Title: Plasmodium falciparum PTP7, EMP1 trafficking protein-7

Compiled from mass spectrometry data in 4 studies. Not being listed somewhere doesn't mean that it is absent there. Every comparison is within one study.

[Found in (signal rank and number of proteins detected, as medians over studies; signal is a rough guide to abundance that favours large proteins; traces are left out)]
* asexual blood stage (Plasmodium falciparum with Homo sapiens)  no. 640 of 5900 (1 study)
* cultured cells  no. 680 of 3800 (2 studies, 300 to 1100)
* gametocytes  no. 930 of 4300 (1 study)

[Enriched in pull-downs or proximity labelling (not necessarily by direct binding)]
* anti-GFP pull-downs from human red blood cells infected with mid-trophozoite Plasmodium falciparum | PTP7-GFP pull-down vs parental 3D7 control pull-down | quantified only in PTP7-GFP bait (n=2)